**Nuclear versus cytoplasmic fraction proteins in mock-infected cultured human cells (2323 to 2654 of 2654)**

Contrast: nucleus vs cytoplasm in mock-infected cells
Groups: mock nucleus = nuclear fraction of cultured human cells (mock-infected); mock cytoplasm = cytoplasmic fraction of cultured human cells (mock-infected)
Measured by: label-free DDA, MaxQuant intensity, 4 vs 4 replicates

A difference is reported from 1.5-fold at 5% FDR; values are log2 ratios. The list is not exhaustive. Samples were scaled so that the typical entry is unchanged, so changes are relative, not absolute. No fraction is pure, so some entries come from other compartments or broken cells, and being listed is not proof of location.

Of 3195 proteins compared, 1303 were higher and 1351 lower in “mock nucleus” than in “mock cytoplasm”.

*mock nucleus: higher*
Guanine nucleotide-binding protein subunit alpha-13 (GNA13): +1.3; Chromosome-associated kinesin KIF4A (KIF4A): +1.3; BAG family molecular chaperone regulator 2 (BAG2): +1.3; Small ribosomal subunit protein eS10 (RPS10/RPS10P5): +1.3; NADH dehydrogenase [ubiquinone] 1 beta subcomplex subunit 9 (NDUFB9): +1.3; Leucine-rich repeat and WD repeat-containing protein 1 (LRWD1): +1.3; FMR1-interacting protein NUFIP2 (NUFIP2): +1.3; Activating signal cointegrator 1 complex subunit 2 (ASCC2): +1.2.
Small ribosomal subunit protein eS12 (RPS12): +1.2; Splicing factor C9orf78 (C9orf78): +1.2; Large ribosomal subunit protein eL20 (RPL18A): +1.2; Splicing regulator SDE2 (SDE2): +1.2; Erlin-2 (ERLIN2): +1.2; Dedicator of cytokinesis protein 7 (DOCK7): +1.2; RuvB-like 2 (RUVBL2): +1.2; Extended synaptotagmin-1 (ESYT1): +1.2.
Lamina-associated polypeptide 2, isoform alpha (TMPO): +1.2; Large ribosomal subunit protein eL33 (RPL35A): +1.2; Single-stranded DNA-binding protein, mitochondrial (SSBP1): +1.2; DDB1- and CUL4-associated factor 7 (DCAF7): +1.2; Microtubule-actin cross-linking factor 1, isoforms 1/2/3/4/5 (MACF1): +1.2; DNA polymerase epsilon catalytic subunit A (POLE): +1.2; Large ribosomal subunit protein eL14 (RPL14): +1.2; Interferon-inducible double-stranded RNA-dependent protein kinase activator A (PRKRA): +1.2.
DnaJ homolog subfamily C member 2 (DNAJC2): +1.2; Fanconi anemia group I protein (FANCI): +1.2; Small ribosomal subunit protein uS13 (RPS18): +1.2; Cell cycle and apoptosis regulator protein 2 (CCAR2): +1.2; Enhancer of mRNA-decapping protein 4 (EDC4): +1.2; Ubiquitin carboxyl-terminal hydrolase 48 (USP48): +1.2; Large ribosomal subunit protein eL32 (RPL32): +1.1; Protein LYRIC (MTDH): +1.1.
ATP-binding cassette sub-family F member 2 (ABCF2): +1.1; DNA-binding protein SATB1 (SATB1): +1.1; Large ribosomal subunit protein eL13 (RPL13): +1.1; Lysosomal protective protein (CTSA): +1.1; Prolyl 3-hydroxylase 1 (P3H1): +1.1; Small ribosomal subunit protein eS21 (RPS21): +1.1; Protein kinase C alpha type (PRKCA): +1.1; DNA damage-binding protein 1 (DDB1): +1.1.
Hexokinase-1 (HK1): +1.1; Protein O-GlcNAcase (OGA): +1.1; Large ribosomal subunit protein uL3 (RPL3): +1.1; Histone-lysine N-methyltransferase SETD7 (SETD7): +1.1; Large ribosomal subunit protein eL21 (RPL21): +1.1; Polyadenylate-binding protein 4 (PABPC4): +1.1; G-rich sequence factor 1 (GRSF1): +1.1; DNA-directed RNA polymerase I subunit RPA2 (POLR1B): +1.1.
Reticulophagy regulator 3 (RETREG3): +1.1; UDP-N-acetylglucosamine--peptide N-acetylglucosaminyltransferase 110 kDa subunit (OGT): +1.1; Staphylococcal nuclease domain-containing protein 1 (SND1): +1.1; Importin subunit alpha-7 (KPNA6/KPNA5): +1.1; La-related protein 4 (LARP4): +1.1; Ras GTPase-activating protein-binding protein 1 (G3BP1): +1.0; Small ribosomal subunit protein eS7 (RPS7): +1.0; Small ribosomal subunit protein uS5 (RPS2): +1.0.
Solute carrier family 2, facilitated glucose transporter member 1 (SLC2A1): +1.0; Gem-associated protein 6 (GEMIN6): +1.0; Malonyl-CoA-acyl carrier protein transacylase, mitochondrial (MCAT): +1.0; Poly(rC)-binding protein 1 (PCBP1): +1.0; Small ribosomal subunit protein uS3 (RPS3): +1.0; Protein S100-A13 (S100A13): +1.0; Large ribosomal subunit protein eL31 (RPL31): +1.0; Small ribosomal subunit protein uS4 (RPS9): +1.0.
CAP-Gly domain-containing linker protein 1 (CLIP1): +1.0; Soluble lamin-associated protein of 75 kDa (FAM169A): +1.0; GTPase KRas (KRAS): +1.0; Eukaryotic translation initiation factor 2 subunit 1 (EIF2S1): +1.0; Large ribosomal subunit protein uL4 (RPL4): +1.0; Centrosomal protein 43 (CEP43): +1.0; Mitochondrial import inner membrane translocase subunit Tim8 B (TIMM8B): +1.0; Large ribosomal subunit protein eL28 (RPL28): +1.0.
Survival motor neuron protein (SMN1): +1.0; Ribosomal protein eS27-like (RPS27L): +1.0; A-kinase anchor protein 1, mitochondrial (AKAP1): +1.0; Large ribosomal subunit protein eL34 (RPL34): +1.0; Histone-lysine N-methyltransferase SETD1A (SETD1A): +1.0; Rho guanine nucleotide exchange factor 2 (ARHGEF2): +1.0; Large ribosomal subunit protein eL36 (RPL36): +1.0; RNA-binding protein 27 (RBM27): +1.0.
DnaJ homolog subfamily C member 10 (DNAJC10): +1.0; Large ribosomal subunit protein uL15 (RPL27A): +1.0; tRNA (adenine(58)-N(1))-methyltransferase non-catalytic subunit TRM6 (TRMT6): +1.0; G2/mitotic-specific cyclin-B1 (CCNB1): +1.0; Large ribosomal subunit protein uL24 (RPL26): +1.0; Emerin (EMD): +0.9; Far upstream element-binding protein 2 (KHSRP): +0.9; Ribonuclease P protein subunit p30 (RPP30): +0.9.
Importin subunit beta-1 (KPNB1): +0.9; Putative RNA-binding protein Luc7-like 2 (LUC7L2/FMC1): +0.9; Large ribosomal subunit protein eL18 (RPL18): +0.9; Golgin subfamily B member 1 (GOLGB1): +0.9; Y-box-binding protein 3 (YBX3): +0.9; Sequestosome-1 (SQSTM1): +0.9; YTH domain-containing family protein 1 (YTHDF1): +0.9; Protein LSM14 homolog B (LSM14B): +0.9.
DNA-directed RNA polymerase, mitochondrial (POLRMT): +0.9; Small ribosomal subunit protein eS17 (RPS17): +0.9; Small ribosomal subunit protein uS10 (RPS20): +0.9; RNA-splicing ligase RtcB homolog (RTCB): +0.9; Large ribosomal subunit protein uL30 (RPL7): +0.9; Small ribosomal subunit protein uS17 (RPS11): +0.9; Large ribosomal subunit protein eL27 (RPL27): +0.9; La-related protein 4B (LARP4B): +0.9.
NADH dehydrogenase [ubiquinone] iron-sulfur protein 6, mitochondrial (NDUFS6): +0.9; Ragulator complex protein LAMTOR5 (LAMTOR5): +0.9; Large ribosomal subunit protein eL38 (RPL38): +0.9; Zinc finger CCCH-type antiviral protein 1 (ZC3HAV1): +0.9; Kinesin-like protein KIFC1 (KIFC1): +0.9; S-phase kinase-associated protein 1 (SKP1): +0.8; Cofilin-2 (CFL2): +0.8; Ubiquitin-like FUBI-ribosomal protein eS30 fusion protein (FAU): +0.8.
Small ribosomal subunit protein eS19 (RPS19): +0.8; DNA mismatch repair protein Msh3 (MSH3): +0.8; Poly(rC)-binding protein 2 (PCBP2): +0.8; Mitochondrial import inner membrane translocase subunit Tim13 (TIMM13): +0.8; Small ubiquitin-related modifier 2 (SUMO2): +0.8; Y-box-binding protein 1 (YBX1): +0.8; Eukaryotic translation initiation factor 3 subunit E (EIF3E): +0.8; Large ribosomal subunit protein uL22 (RPL17): +0.8.
Polyadenylate-binding protein 1 (PABPC1): +0.8; ATP-dependent RNA helicase DDX1 (DDX1): +0.8; Pre-mRNA-splicing factor ATP-dependent RNA helicase PRP16 (DHX38): +0.8; V-type proton ATPase subunit B, brain isoform (ATP6V1B2): +0.8; Erlin-1 (ERLIN1): +0.8; Small ribosomal subunit protein uS8 (RPS15A): +0.8; Kinesin-like protein KIF2C (KIF2C): +0.8; Endothelial differentiation-related factor 1 (EDF1): +0.8.
Large ribosomal subunit protein eL15 (RPL15): +0.8; Small ribosomal subunit protein uS12 (RPS23): +0.8; Cytoplasmic 60S subunit biogenesis factor ZNF622 (ZNF622): +0.8; Vitamin K epoxide reductase complex subunit 1-like protein 1 (VKORC1L1): +0.8; Proliferation-associated protein 2G4 (PA2G4): +0.8; Superkiller complex protein 8 (SKIC8): +0.7; Small ribosomal subunit protein uS9 (RPS16): +0.7; Large ribosomal subunit protein eL6 (RPL6): +0.7.
3'-5' RNA helicase YTHDC2 (YTHDC2): +0.7; Small ribosomal subunit protein eS24 (RPS24): +0.7; AP-2 complex subunit beta (AP2B1): +0.7; Origin recognition complex subunit 2 (ORC2): +0.7; Centrosomal protein of 170 kDa (CEP170): +0.7; Small ribosomal subunit protein uS2 (RPSA): +0.7; Transcription intermediary factor 1-beta (TRIM28): +0.7; Small ribosomal subunit protein eS8 (RPS8): +0.6.
Multifunctional methyltransferase subunit TRM112-like protein (TRMT112): +0.6; SUMO-conjugating enzyme UBC9 (UBE2I): +0.6; Large ribosomal subunit protein uL2 (RPL8): +0.6; Ribosome-binding protein 1 (RRBP1): +0.6; Electrogenic aspartate/glutamate antiporter SLC25A13, mitochondrial (SLC25A13): +0.6; YTH domain-containing family protein 2 (YTHDF2): +0.6; Protein FAM98B (FAM98B): +0.6; Eukaryotic translation initiation factor 5B (EIF5B): +0.6.
NADH dehydrogenase [ubiquinone] 1 beta subcomplex subunit 5, mitochondrial (NDUFB5): +0.6; Protein PRRC2A (PRRC2A): +0.6; Eukaryotic translation initiation factor 3 subunit F (EIF3F): +0.6; Small ribosomal subunit protein eS26 (RPS26/RPS26P11): +0.6; Programmed cell death protein 6 (PDCD6): +0.6; Large ribosomal subunit protein uL29 (RPL35): +0.6; Spliceosome associated factor 3, U4/U6 recycling protein (SART3): +0.6; Probable ATP-dependent RNA helicase DDX6 (DDX6): +0.6.
Small ribosomal subunit protein eS4, X isoform (RPS4X): +0.6.

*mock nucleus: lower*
Osteoclast-stimulating factor 1 (OSTF1): -1.3; Rho guanine nucleotide exchange factor 7 (ARHGEF7): -1.3; Pyruvate dehydrogenase E1 component subunit beta, mitochondrial (PDHB): -1.3; Nucleosome assembly protein 1-like 1 (NAP1L1): -1.3; Golgi integral membrane protein 4 (GOLIM4): -1.3; Elongation factor 1-delta (EEF1D): -1.3; Syntaxin-12 (STX12): -1.3; Leucine-rich repeat-containing protein 41 (LRRC41): -1.3; Transitional endoplasmic reticulum ATPase (VCP): -1.3; Protein transport protein Sec24B (SEC24B): -1.3.
General transcription factor IIF subunit 1 (GTF2F1): -1.3; Hexokinase-2 (HK2): -1.3; E3 ubiquitin-protein ligase CHIP (STUB1): -1.3; Surfeit locus protein 2 (SURF2): -1.3; E3 UFM1-protein ligase 1 (UFL1): -1.3; Glycogen synthase kinase-3 alpha (GSK3A): -1.2; Sperm-associated antigen 5 (SPAG5): -1.2; Lon protease homolog, mitochondrial (LONP1): -1.2; Lysophosphatidylserine lipase ABHD12 (ABHD12): -1.2; V-type proton ATPase subunit S1 (ATP6AP1): -1.2.
Signal peptidase complex subunit 2 (SPCS2): -1.2; Microtubule-associated protein 4 (MAP4): -1.2; Serine hydroxymethyltransferase, mitochondrial (SHMT2): -1.2; Endoplasmic reticulum resident protein 44 (ERP44): -1.2; Negative elongation factor B (NELFB): -1.2; Golgi to ER traffic protein 4 homolog (GET4): -1.2; SRA stem-loop-interacting RNA-binding protein, mitochondrial (SLIRP): -1.2; Iron-sulfur cluster assembly factor IBA57, mitochondrial (IBA57): -1.2; Tropomyosin alpha-3 chain (TPM3): -1.2; Mitochondrial import inner membrane translocase subunit Tim29 (TIMM29): -1.2.
Envoplakin (EVPL): -1.2; Small ribosomal subunit protein mS35 (MRPS35): -1.2; Annexin A5 (ANXA5): -1.2; Nucleosome assembly protein 1-like 4 (NAP1L4): -1.2; Mitochondrial antiviral-signaling protein (MAVS): -1.2; Ubiquitin carboxyl-terminal hydrolase isozyme L5 (UCHL5): -1.2; Serine/threonine-protein kinase N2 (PKN2): -1.2; Glutaryl-CoA dehydrogenase, mitochondrial (GCDH): -1.2; Cytochrome c oxidase assembly factor 3 homolog, mitochondrial (COA3): -1.2; Inosine-5'-monophosphate dehydrogenase 2 (IMPDH2): -1.2.
Cyclin-dependent kinase 1 (CDK1): -1.2; Ras-related protein Rab-12 (RAB12): -1.2; Leucine-rich repeat-containing protein 47 (LRRC47): -1.2; Eukaryotic translation initiation factor 4H (EIF4H): -1.1; Protein LSM14 homolog A (LSM14A): -1.1; Large ribosomal subunit protein uL24m (MRPL24): -1.1; Exportin-1 (XPO1): -1.1; N-alpha-acetyltransferase 10 (NAA10): -1.1; BRISC and BRCA1-A complex member 1 (BABAM1): -1.1; Elongation factor 1-alpha 1 (EEF1A1/EEF1A1P5): -1.1.
ATP synthase F(0) complex subunit k, mitochondrial (ATP5MK): -1.1; Dihydrolipoyllysine-residue acetyltransferase component of pyruvate dehydrogenase complex, mitochondrial (DLAT): -1.1; Cancer-related nucleoside-triphosphatase (NTPCR): -1.1; Ankyrin repeat and KH domain-containing protein 1 (ANKHD1): -1.1; Leucine-rich repeat-containing protein 57 (LRRC57): -1.1; 14-3-3 protein gamma (YWHAG): -1.1; Protein NEDD1 (NEDD1): -1.1; Thyroid receptor-interacting protein 6 (TRIP6): -1.1; Large ribosomal subunit protein bL17m (MRPL17): -1.1; 14-3-3 protein zeta/delta (YWHAZ): -1.1.
Dehydrogenase/reductase SDR family member 7B (DHRS7B): -1.1; ATP-dependent clpX-like chaperone, mitochondrial (CLPX): -1.1; Ubiquitin carboxyl-terminal hydrolase 15 (USP15): -1.1; Phosphoacetylglucosamine mutase (PGM3): -1.1; Cytochrome c oxidase assembly factor 6 homolog (COA6): -1.0; V-type proton ATPase subunit H (ATP6V1H): -1.0; Galectin-3-binding protein (LGALS3BP): -1.0; Mitochondrial inner membrane m-AAA protease component AFG3L2 (AFG3L2): -1.0; FAS-associated factor 2 (FAF2): -1.0; Threonylcarbamoyl-AMP synthase (YRDC): -1.0.
Synaptophysin-like protein 1 (SYPL1): -1.0; 14-3-3 protein beta/alpha (YWHAB): -1.0; Radixin (RDX): -1.0; WASH complex subunit 2A (WASHC2A/WASHC2C): -1.0; Ras GTPase-activating-like protein IQGAP1 (IQGAP1): -1.0; Eukaryotic translation initiation factor 2D (EIF2D): -1.0; Large ribosomal subunit protein mL45 (MRPL45): -1.0; Coiled-coil-helix-coiled-coil-helix domain-containing protein 2 (CHCHD2/CHCHD2P9): -1.0; Myosin light chain 1/3, skeletal muscle isoform (MYL1/MYL3): -1.0; Transforming protein RhoA (RHOA): -1.0.
Alpha-taxilin (TXLNA): -1.0; NADH dehydrogenase [ubiquinone] 1 alpha subcomplex subunit 13 (NDUFA13): -1.0; Sideroflexin-1 (SFXN1): -1.0; Large ribosomal subunit protein mL37 (MRPL37): -1.0; 7SK snRNA methylphosphate capping enzyme (MEPCE): -1.0; Cytoplasmic FMR1-interacting protein 1 (CYFIP1): -1.0; Signal recognition particle receptor subunit alpha (SRPRA): -1.0; Serine/threonine-protein phosphatase 6 regulatory subunit 1 (PPP6R1): -0.9; Malignant T-cell-amplified sequence 1 (MCTS1): -0.9; CWF19-like protein 1 (CWF19L1): -0.9.
Large ribosomal subunit protein mL55 (MRPL55): -0.9; Small ribosomal subunit protein mS40 (MRPS18B): -0.9; Large ribosomal subunit protein uL16m (MRPL16): -0.9; Endoplasmic reticulum chaperone BiP (HSPA5): -0.9; Inhibitor of nuclear factor kappa-B kinase-interacting protein (IKBIP): -0.9; Aspartate--tRNA ligase, mitochondrial (DARS2): -0.9; Bifunctional glutamate/proline--tRNA ligase (EPRS1): -0.9; Unconventional myosin-VI (MYO6): -0.9; 2-oxoglutarate dehydrogenase complex component E1 (OGDH): -0.9; Protein FAM50A (FAM50A): -0.9.
Monocarboxylate transporter 1 (SLC16A1): -0.9; Activated RNA polymerase II transcriptional coactivator p15 (SUB1): -0.9; DnaJ homolog subfamily C member 7 (DNAJC7): -0.9; Sex comb on midleg-like protein 1 (SCML1): -0.9; Extended synaptotagmin-2 (ESYT2): -0.9; Alpha-actinin-1 (ACTN1): -0.9; Leucine--tRNA ligase, cytoplasmic (LARS1): -0.9; Protein HGH1 homolog (HGH1): -0.9; Large ribosomal subunit protein mL48 (MRPL48): -0.9; GA-binding protein subunit beta-1 (GABPB1): -0.9.
Cyclin-dependent kinase 5 (CDK5): -0.9; Prolyl 4-hydroxylase subunit alpha-1 (P4HA1): -0.9; DNA replication complex GINS protein PSF1 (GINS1): -0.9; Galectin-3 (LGALS3): -0.9; Translocon-associated protein subunit delta (SSR4): -0.9; Signal recognition particle receptor subunit beta (SRPRB): -0.8; Kanadaptin (SLC4A1AP): -0.8; Glycogen synthase kinase-3 beta (GSK3B): -0.8; Rootletin (CROCC): -0.8; Large ribosomal subunit protein mL46 (MRPL46): -0.8.
Protein ERGIC-53 (LMAN1): -0.8; Phosphatidylinositol transfer protein alpha isoform (PITPNA): -0.8; F-actin-capping protein subunit beta (CAPZB): -0.8; 28 kDa heat- and acid-stable phosphoprotein (PDAP1): -0.8; Vesicle-associated membrane protein 3 (VAMP3): -0.8; Eukaryotic translation initiation factor 4 gamma 1 (EIF4G1): -0.8; Polyribonucleotide nucleotidyltransferase 1, mitochondrial (PNPT1): -0.8; General transcription factor IIF subunit 2 (GTF2F2): -0.8; D-aminoacyl-tRNA deacylase 1 (DTD1): -0.8; Zyxin (ZYX): -0.8.
Dolichyl-diphosphooligosaccharide--protein glycosyltransferase subunit 1 (RPN1): -0.8; 14-3-3 protein eta (YWHAH): -0.8; Ataxin-2 (ATXN2): -0.7; HIG1 domain family member 1A, mitochondrial (HIGD1A/HIGD1C): -0.7; Small ribosomal subunit protein mS31 (MRPS31): -0.7; Stromal cell-derived factor 2 (SDF2): -0.7; COP9 signalosome complex subunit 8 (COPS8): -0.7; KIF-binding protein (KIFBP): -0.7; cAMP-dependent protein kinase catalytic subunit alpha (PRKACA): -0.7; Serine/threonine-protein phosphatase 2A 65 kDa regulatory subunit A alpha isoform (PPP2R1A): -0.7.
Tubulin gamma-1 chain (TUBG1/TUBG2): -0.7; Large ribosomal subunit protein bL19m (MRPL19): -0.7; Oxaloacetate tautomerase FAHD1, mitochondrial (FAHD1): -0.7; 14-3-3 protein epsilon (YWHAE): -0.7; Large ribosomal subunit protein mL41 (MRPL41): -0.7; Actin-related protein 2/3 complex subunit 1A (ARPC1A): -0.7; BOS complex subunit NOMO2 (NOMO2/NOMO1/NOMO3): -0.7; Pre-rRNA-processing protein TSR1 homolog (TSR1): -0.7; RNA cytosine C(5)-methyltransferase NSUN2 (NSUN2): -0.7; Aminoacyl tRNA synthase complex-interacting multifunctional protein 2 (AIMP2): -0.7.
Serine/threonine-protein phosphatase 2A catalytic subunit alpha isoform (PPP2CA/PPP2CB): -0.7; Small ribosomal subunit protein uS14 (RPS29): -0.7; Phosphoribosyl pyrophosphate synthase-associated protein 2 (PRPSAP2): -0.7; Laminin subunit gamma-1 (LAMC1): -0.7; Ras-related protein Rab-6A (RAB6A): -0.7; Dolichyl-diphosphooligosaccharide--protein glycosyltransferase 48 kDa subunit (DDOST): -0.7; Large ribosomal subunit protein mL64 (GADD45GIP1): -0.7; Xaa-Arg dipeptidase (PM20D2): -0.7; Vesicle-associated membrane protein-associated protein B/C (VAPB): -0.7; Eukaryotic translation initiation factor 5 (EIF5): -0.7.
c-Myc-binding protein (MYCBP): -0.7; F-actin-capping protein subunit alpha-1 (CAPZA1): -0.7; Asparagine--tRNA ligase, cytoplasmic (NARS1): -0.7; Aspartate--tRNA ligase, cytoplasmic (DARS1): -0.6; High mobility group protein B2 (HMGB2): -0.6; GTP-binding protein 1 (GTPBP1): -0.6; Phenylalanine--tRNA ligase alpha subunit (FARSA): -0.6; COP9 signalosome complex subunit 1 (GPS1): -0.6; Small ribosomal subunit protein mS22 (MRPS22): -0.6; Arginine--tRNA ligase, cytoplasmic (RARS1): -0.6.
Eukaryotic peptide chain release factor subunit 1 (ETF1): -0.6.